# uprt, Uracil phosphoribosyltransferase homolog, Danio rerio [Q6NYU7]

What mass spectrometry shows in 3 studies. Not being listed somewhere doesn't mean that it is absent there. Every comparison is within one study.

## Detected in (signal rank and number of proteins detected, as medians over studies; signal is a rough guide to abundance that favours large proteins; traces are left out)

  PAC2 cells [#2100 of 6400 (1 study)]
  larval trunk [#2800 of 6800 (1 study)]
  larva [#4100 of 6000 (1 study)]

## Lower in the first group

  zebrafish PAC2 embryonic cell line cultured cells; day 14 (stationary phase) vs day 8 (exponential phase): 2-fold (n=4)
  zebrafish PAC2 embryonic cell line cultured cells; day 28 (late stationary phase) vs day 4 (early exponential phase): 1.9-fold (n=3)
  zebrafish PAC2 embryonic cell line cultured cells; day 18 (early stationary phase) vs day 7 (mid-exponential phase): 2.3-fold (n=3)